== BAK1 – BCL2 antagonist/killer 1 in Sus scrofa [F1RZR2] ==

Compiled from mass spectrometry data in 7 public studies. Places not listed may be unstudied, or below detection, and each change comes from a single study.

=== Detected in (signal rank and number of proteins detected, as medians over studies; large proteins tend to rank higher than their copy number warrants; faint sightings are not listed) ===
- ileum [no. 1300 of 3300 (1 study)]
- anterior pituitary cells [no. 2200 of 6400 (1 study)]
- pancreatic ductal organoids [no. 2700 of 8300 (1 study)]
- endometrium [no. 2300 of 5100 (1 study)]
- heart left ventricle [no. 1900 of 3500 (1 study)]
- right ventricle [no. 3200 of 5000 (1 study)]
- pancreas [no. 3900 of 6900 (1 study)]